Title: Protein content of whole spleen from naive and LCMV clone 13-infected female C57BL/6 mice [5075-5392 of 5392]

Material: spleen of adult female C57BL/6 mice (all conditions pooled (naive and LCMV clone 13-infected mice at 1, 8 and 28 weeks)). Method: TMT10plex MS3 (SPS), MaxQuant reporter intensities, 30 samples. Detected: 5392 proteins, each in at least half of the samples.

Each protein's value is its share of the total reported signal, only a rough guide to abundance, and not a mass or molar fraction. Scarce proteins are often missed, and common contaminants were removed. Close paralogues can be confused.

5075. Nectin2; 2.2 ppm, found in 20 of 30
5076. Slfn14; 2.2 ppm
5077. Txlng; 2.2 ppm, found in 20 of 30
5078. Timm21; 2.2 ppm, found in 20 of 30
5079. Cyp4v2; 2.2 ppm, found in 20 of 30
5080. Acy3; 2.2 ppm, found in 20 of 30
5081. Adck1; 2.2 ppm, found in 20 of 30
5082. Agpat1; 2.2 ppm, found in 20 of 30
5083. Pnpla8; 2.2 ppm, found in 20 of 30
5084. Ehmt2; 2.2 ppm
5085. Alkbh8; 2.2 ppm, found in 20 of 30
5086. Rbks; 2.2 ppm, found in 20 of 30
5087. Ldb3; 2.2 ppm, found in 20 of 30
5088. Ints2; 2.2 ppm, found in 20 of 30
5089. Nfkbib; 2.2 ppm, found in 20 of 30
5090. Armc1; 2.2 ppm, found in 20 of 30
5091. Gfer; 2.2 ppm
5092. Mtmr14; 2.2 ppm, found in 20 of 30
5093. Gpatch8; 2.2 ppm, found in 28 of 30
5094. Atpaf1; 2.2 ppm, found in 20 of 30
5095. Ralgapb; 2.2 ppm, found in 20 of 30
5096. Elp6; 2.2 ppm, found in 29 of 30
5097. Nxn; 2.2 ppm, found in 20 of 30
5098. Ogfod1; 2.2 ppm, found in 20 of 30
5099. Agfg2; 2.2 ppm
5100. Sdcbp; 2.1 ppm, found in 19 of 30
5101. Crp; 2.1 ppm, found in 20 of 30
5102. Trim24; 2.1 ppm
5103. Mrpl22; 2.1 ppm, found in 20 of 30
5104. Tanc1; 2.1 ppm, found in 20 of 30
5105. Srf; 2.1 ppm
5106. Fgf1; 2.1 ppm, found in 20 of 30
5107. Pias1; 2.1 ppm, found in 20 of 30
5108. Tnfrsf14; 2.1 ppm, found in 29 of 30
5109. Wdr89; 2.1 ppm
5110. Trim59; 2.1 ppm, found in 20 of 30
5111. Dnajb12; 2.1 ppm, found in 20 of 30
5112. Ifitm2; 2.1 ppm, found in 19 of 30
5113. Rapgef2; 2.1 ppm, found in 20 of 30
5114. Sigirr; 2.1 ppm, found in 20 of 30
5115. Arhgap12; 2.1 ppm, found in 20 of 30
5116. Plod1; 2.1 ppm
5117. Pde1b; 2.1 ppm, found in 20 of 30
5118. Foxj3; 2.1 ppm, found in 20 of 30
5119. Arxes2/Arxes1; 2.1 ppm, found in 20 of 30
5120. Phf8; 2 ppm, found in 20 of 30
5121. Degs1; 2 ppm, found in 20 of 30
5122. Sncg; 2 ppm, found in 20 of 30
5123. Rit1; 2 ppm
5124. Prkd3; 2 ppm, found in 29 of 30
5125. Fam76a; 2 ppm, found in 20 of 30
5126. Vamp4; 2 ppm, found in 20 of 30
5127. Polr1e; 2 ppm, found in 20 of 30
5128. Cblb; 2 ppm, found in 20 of 30
5129. Rint1; 2 ppm, found in 26 of 30
5130. Abhd17b; 2 ppm, found in 26 of 30
5131. Cytip; 2 ppm, found in 20 of 30
5132. Fastkd2; 2 ppm, found in 20 of 30
5133. Chchd2; 2 ppm, found in 20 of 30
5134. Ahsa2; 2 ppm, found in 20 of 30
5135. Nedd1; 2 ppm, found in 20 of 30
5136. Adat2; 1.9 ppm, found in 20 of 30
5137. Ppp1r14a; 1.9 ppm, found in 20 of 30
5138. Smn1; 1.9 ppm, found in 20 of 30
5139. Tgfbr3; 1.9 ppm
5140. Wbp4; 1.9 ppm, found in 20 of 30
5141. Bckdhb; 1.9 ppm, found in 20 of 30
5142. Ptpn22; 1.9 ppm
5143. Rbl1; 1.9 ppm, found in 20 of 30
5144. Tmem38b; 1.9 ppm, found in 20 of 30
5145. Fpr2; 1.9 ppm, found in 20 of 30
5146. Gfra2; 1.9 ppm, found in 20 of 30
5147. Cep43; 1.9 ppm, found in 20 of 30
5148. Sidt2; 1.9 ppm, found in 20 of 30
5149. Fabp1; 1.9 ppm
5150. Cep250; 1.9 ppm, found in 20 of 30
5151. Gnl3l; 1.9 ppm
5152. Churc1; 1.9 ppm, found in 20 of 30
5153. F12; 1.9 ppm, found in 20 of 30
5154. Cpm; 1.8 ppm, found in 20 of 30
5155. Alg9; 1.8 ppm, found in 20 of 30
5156. Ddx20; 1.8 ppm, found in 20 of 30
5157. Tusc3; 1.8 ppm, found in 20 of 30
5158. Cep120; 1.8 ppm, found in 20 of 30
5159. Mast4/Mast2; 1.8 ppm, found in 29 of 30
5160. Slc7a1; 1.8 ppm, found in 20 of 30
5161. Neil1; 1.8 ppm
5162. Tango2; 1.8 ppm, found in 20 of 30
5163. Naa16; 1.8 ppm, found in 29 of 30
5164. Znf330; 1.8 ppm, found in 20 of 30
5165. Zdhhc13; 1.8 ppm, found in 20 of 30
5166. Phldb2; 1.8 ppm, found in 20 of 30
5167. Ezh1; 1.8 ppm, found in 20 of 30
5168. Haus5; 1.8 ppm, found in 20 of 30
5169. Bud13; 1.8 ppm, found in 20 of 30
5170. Slc29a3; 1.7 ppm, found in 20 of 30
5171. Serpina1e; 1.7 ppm, found in 20 of 30
5172. Nrde2; 1.7 ppm, found in 20 of 30
5173. Isca1; 1.7 ppm, found in 20 of 30
5174. Pan2; 1.7 ppm, found in 20 of 30
5175. Tefm; 1.7 ppm, found in 20 of 30
5176. Stx16; 1.7 ppm, found in 20 of 30
5177. Irak1; 1.7 ppm, found in 20 of 30
5178. Tsen2; 1.7 ppm, found in 20 of 30
5179. Slc66a3; 1.7 ppm, found in 20 of 30
5180. Rictor; 1.7 ppm, found in 28 of 30
5181. Retreg2; 1.7 ppm, found in 25 of 30
5182. Vps37a; 1.7 ppm, found in 20 of 30
5183. Rab37; 1.7 ppm, found in 20 of 30
5184. Efemp2; 1.7 ppm, found in 20 of 30
5185. Specc1l; 1.7 ppm, found in 20 of 30
5186. Gtpbp2; 1.7 ppm, found in 20 of 30
5187. Bmp1; 1.7 ppm, found in 20 of 30
5188. Ankib1; 1.7 ppm, found in 20 of 30
5189. Wars2; 1.7 ppm, found in 20 of 30
5190. Zc3h13; 1.7 ppm
5191. Gimap6; 1.7 ppm
5192. Nagpa; 1.6 ppm, found in 20 of 30
5193. Polr3c; 1.6 ppm
5194. Tulp3; 1.6 ppm
5195. Polr1h; 1.6 ppm, found in 21 of 30
5196. Myo10; 1.6 ppm, found in 20 of 30
5197. Cc2d1a; 1.6 ppm, found in 20 of 30
5198. Spast; 1.6 ppm, found in 20 of 30
5199. Dnmt3a; 1.6 ppm, found in 20 of 30
5200. Xrcc4; 1.6 ppm, found in 20 of 30
5201. Cbx8; 1.6 ppm, found in 20 of 30
5202. Stim2; 1.6 ppm, found in 19 of 30
5203. Qprt; 1.6 ppm, found in 20 of 30
5204. Foxred1; 1.6 ppm, found in 20 of 30
5205. Myl4; 1.6 ppm, found in 20 of 30
5206. Tnrc6b; 1.6 ppm, found in 28 of 30
5207. Cnep1r1; 1.6 ppm, found in 29 of 30
5208. Kif15; 1.6 ppm, found in 28 of 30
5209. Clk3; 1.6 ppm, found in 20 of 30
5210. Plau; 1.6 ppm, found in 26 of 30
5211. Odf2; 1.6 ppm, found in 25 of 30
5212. Cbr2; 1.6 ppm, found in 20 of 30
5213. Cdca8; 1.6 ppm, found in 20 of 30
5214. Galnt3; 1.6 ppm, found in 20 of 30
5215. Abca1; 1.6 ppm
5216. Wiz; 1.6 ppm, found in 19 of 30
5217. Trim3; 1.6 ppm
5218. Tbp/Tbpl2; 1.6 ppm, found in 20 of 30
5219. Abcb1b; 1.5 ppm
5220. Arhgef17; 1.5 ppm, found in 16 of 30
5221. Mrpl45; 1.5 ppm, found in 20 of 30
5222. Carnmt1; 1.5 ppm, found in 20 of 30
5223. Trappc2; 1.5 ppm, found in 20 of 30
5224. Col7a1; 1.5 ppm, found in 20 of 30
5225. Matk; 1.5 ppm, found in 20 of 30
5226. Ankrd28; 1.5 ppm, found in 20 of 30
5227. Cnnm3; 1.5 ppm, found in 20 of 30
5228. Tfeb; 1.5 ppm, found in 20 of 30
5229. Tomm22; 1.5 ppm, found in 29 of 30
5230. Mrps21; 1.5 ppm, found in 20 of 30
5231. Llgl1; 1.5 ppm, found in 20 of 30
5232. Leng8; 1.5 ppm, found in 20 of 30
5233. Fxyd5; 1.5 ppm, found in 20 of 30
5234. Cd302; 1.5 ppm, found in 26 of 30
5235. Ig kappa chain V-VI region J539 (P01679); 1.5 ppm, found in 20 of 30
5236. Dhrs3; 1.5 ppm
5237. Ptrhd1; 1.5 ppm
5238. Adcy6; 1.4 ppm, found in 19 of 30
5239. Ncor2; 1.4 ppm, found in 20 of 30
5240. Prkci; 1.4 ppm, found in 20 of 30
5241. Tomm6; 1.4 ppm, found in 20 of 30
5242. Mrps25; 1.4 ppm, found in 20 of 30
5243. Mrpl38; 1.4 ppm, found in 20 of 30
5244. Sowahc; 1.4 ppm
5245. Tbc1d23; 1.4 ppm, found in 20 of 30
5246. Prodh; 1.4 ppm, found in 20 of 30
5247. Foxk2; 1.3 ppm, found in 20 of 30
5248. Nadsyn1; 1.3 ppm, found in 20 of 30
5249. Fbxo6; 1.3 ppm
5250. Smg7; 1.3 ppm, found in 20 of 30
5251. Lmbrd2; 1.3 ppm, found in 29 of 30
5252. Zbtb7a; 1.3 ppm, found in 29 of 30
5253. Dhps; 1.3 ppm
5254. Sp2; 1.3 ppm, found in 20 of 30
5255. Cmtm7; 1.3 ppm, found in 20 of 30
5256. Opa3; 1.3 ppm, found in 20 of 30
5257. Mxra7; 1.3 ppm, found in 20 of 30
5258. Rb1cc1; 1.3 ppm, found in 20 of 30
5259. Mmtag2; 1.3 ppm, found in 20 of 30
5260. Kcna10/Kcna1/Kcna2/…; 1.3 ppm, found in 20 of 30
5261. Cd226; 1.3 ppm, found in 29 of 30
5262. Znrf2; 1.3 ppm, found in 20 of 30
5263. Ubash3a; 1.2 ppm, found in 20 of 30
5264. Crym; 1.2 ppm, found in 20 of 30
5265. Ddb2; 1.2 ppm, found in 20 of 30
5266. Coil; 1.2 ppm, found in 27 of 30
5267. Ank3; 1.2 ppm, found in 19 of 30
5268. Micall2/Micall1; 1.2 ppm
5269. Ttyh3; 1.2 ppm, found in 20 of 30
5270. Rdh13; 1.2 ppm, found in 19 of 30
5271. Ferry3; 1.2 ppm, found in 20 of 30
5272. Zfx; 1.2 ppm, found in 20 of 30
5273. Crmp1; 1.2 ppm, found in 29 of 30
5274. Dnaaf5; 1.2 ppm, found in 20 of 30
5275. Rubcn; 1.2 ppm
5276. Rbm15b; 1.2 ppm, found in 29 of 30
5277. Plekha6; 1.2 ppm, found in 19 of 30
5278. Tars3; 1.2 ppm, found in 19 of 30
5279. Bap1; 1.2 ppm, found in 20 of 30
5280. Tbc1d20; 1.2 ppm, found in 19 of 30
5281. Mcemp1; 1.2 ppm, found in 20 of 30
5282. Pld1; 1.2 ppm, found in 20 of 30
5283. Polr2i; 1.1 ppm, found in 20 of 30
5284. Timeless; 1.1 ppm, found in 23 of 30
5285. Mt1; 1.1 ppm, found in 20 of 30
5286. Pik3ca; 1.1 ppm, found in 20 of 30
5287. Rnf170; 1.1 ppm, found in 28 of 30
5288. Nudt19; 1.1 ppm, found in 20 of 30
5289. Oasl1; 1.1 ppm, found in 20 of 30
5290. Afg1l; 1.1 ppm
5291. Med17; 1.1 ppm, found in 23 of 30
5292. Ints5; 1.1 ppm, found in 20 of 30
5293. Rbsn; 1.1 ppm, found in 20 of 30
5294. Uncharacterized protein KIAA0930 homolog (Q3UE31); 1.1 ppm, found in 20 of 30
5295. Xaf1; 1.1 ppm, found in 20 of 30
5296. Itgb2l; 1.1 ppm, found in 20 of 30
5297. Haus4; 1.1 ppm, found in 20 of 30
5298. Kdm2b; 1.1 ppm, found in 20 of 30
5299. Helz; 1.1 ppm, found in 20 of 30
5300. Mmrn2; 1.1 ppm, found in 20 of 30
5301. Shoc2; 1.1 ppm, found in 20 of 30
5302. Lbh; 1.1 ppm, found in 20 of 30
5303. Usp11; 1 ppm, found in 20 of 30
5304. Mbp; 1 ppm, found in 21 of 30
5305. Aldh5a1; 1 ppm, found in 20 of 30
5306. Traf7; 1 ppm, found in 20 of 30
5307. Nsun6; 1 ppm, found in 20 of 30
5308. Ncapg2; 1 ppm, found in 20 of 30
5309. Rcbtb1; 1 ppm, found in 20 of 30
5310. Ppp6r2; 1 ppm, found in 20 of 30
5311. Trim26; 1 ppm, found in 20 of 30
5312. Nhlrc3; 1 ppm, found in 20 of 30
5313. Mlh1; 0.97 ppm, found in 20 of 30
5314. Rabif; 0.97 ppm, found in 20 of 30
5315. Tank; 0.97 ppm, found in 20 of 30
5316. Ulk3; 0.96 ppm, found in 20 of 30
5317. Snx29; 0.95 ppm, found in 20 of 30
5318. Phykpl; 0.95 ppm, found in 20 of 30
5319. Borcs6; 0.95 ppm, found in 20 of 30
5320. Fig4; 0.95 ppm, found in 18 of 30
5321. Irgq; 0.94 ppm, found in 20 of 30
5322. Ankrd11; 0.94 ppm, found in 20 of 30
5323. Kmt2b; 0.94 ppm, found in 20 of 30
5324. Uqcc2; 0.93 ppm, found in 20 of 30
5325. Ddhd2; 0.93 ppm, found in 28 of 30
5326. Pfkfb2/Pfkfb4/Pfkfb1; 0.92 ppm, found in 20 of 30
5327. Nes; 0.91 ppm, found in 23 of 30
5328. Dab2ip; 0.91 ppm, found in 28 of 30
5329. Rbm43; 0.91 ppm, found in 20 of 30
5330. Sin3b; 0.9 ppm, found in 20 of 30
5331. Fas; 0.89 ppm, found in 20 of 30
5332. Dynlt3; 0.89 ppm, found in 17 of 30
5333. Fxn; 0.89 ppm, found in 20 of 30
5334. Ears2; 0.87 ppm, found in 20 of 30
5335. Pip5k1a; 0.87 ppm, found in 19 of 30
5336. Abhd4; 0.85 ppm, found in 26 of 30
5337. Card9; 0.85 ppm, found in 20 of 30
5338. Mon1a; 0.85 ppm, found in 20 of 30
5339. Rab34; 0.85 ppm, found in 20 of 30
5340. C8g; 0.85 ppm, found in 20 of 30
5341. Nfx1; 0.84 ppm, found in 20 of 30
5342. Znf280c; 0.79 ppm, found in 20 of 30
5343. Unc119; 0.79 ppm, found in 20 of 30
5344. Mitd1; 0.79 ppm, found in 20 of 30
5345. Rtn4ip1; 0.79 ppm, found in 29 of 30
5346. Kptn; 0.78 ppm, found in 20 of 30
5347. Stambpl1; 0.78 ppm, found in 20 of 30
5348. Slc6a4; 0.78 ppm, found in 20 of 30
5349. Ubr3; 0.78 ppm, found in 20 of 30
5350. Coa6; 0.77 ppm, found in 19 of 30
5351. Pvalb; 0.77 ppm, found in 20 of 30
5352. Hhex; 0.76 ppm, found in 20 of 30
5353. Mical3; 0.76 ppm, found in 20 of 30
5354. Fam20b; 0.76 ppm, found in 20 of 30
5355. Trip4; 0.75 ppm, found in 26 of 30
5356. Coq8a; 0.74 ppm, found in 19 of 30
5357. Nckipsd; 0.73 ppm, found in 20 of 30
5358. Usp38; 0.73 ppm, found in 20 of 30
5359. Slc25a21; 0.73 ppm, found in 18 of 30
5360. Pcmtd2; 0.72 ppm, found in 17 of 30
5361. L3mbtl3; 0.71 ppm, found in 17 of 30
5362. Atp6ap2; 0.7 ppm, found in 20 of 30
5363. Tcn2; 0.69 ppm, found in 20 of 30
5364. Ess2; 0.69 ppm, found in 20 of 30
5365. Sphk1; 0.68 ppm, found in 20 of 30
5366. Itfg1; 0.68 ppm, found in 20 of 30
5367. Orai1; 0.65 ppm, found in 20 of 30
5368. Ephb4/Ephb3/Epha4/…; 0.64 ppm, found in 20 of 30
5369. Lrrc41; 0.63 ppm, found in 20 of 30
5370. Dgat1; 0.62 ppm, found in 20 of 30
5371. Dock6; 0.61 ppm, found in 20 of 30
5372. Mrc2; 0.61 ppm, found in 20 of 30
5373. Dop1a; 0.6 ppm, found in 20 of 30
5374. Taf5l; 0.58 ppm, found in 18 of 30
5375. Ibtk; 0.56 ppm, found in 20 of 30
5376. Atp6ap1; 0.55 ppm, found in 20 of 30
5377. Mettl1; 0.55 ppm, found in 17 of 30
5378. Cdh17; 0.54 ppm, found in 19 of 30
5379. Ighv3-6; 0.53 ppm, found in 20 of 30
5380. Msantd2; 0.53 ppm, found in 18 of 30
5381. Dnm1; 0.51 ppm, found in 16 of 30
5382. Eln; 0.5 ppm, found in 17 of 30
5383. Ptdss1; 0.48 ppm, found in 20 of 30
5384. Mblac2; 0.45 ppm, found in 18 of 30
5385. Aagab; 0.42 ppm, found in 18 of 30
5386. Ripor1; 0.4 ppm, found in 16 of 30
5387. Arhgap35; 0.38 ppm, found in 19 of 30
5388. Txndc11; 0.36 ppm, found in 16 of 30
5389. Hps5; 0.34 ppm, found in 18 of 30
5390. Olfml3; 0.31 ppm, found in 19 of 30
5391. Dph1; 0.28 ppm, found in 15 of 30
5392. Zfyve19; 0.25 ppm, found in 17 of 30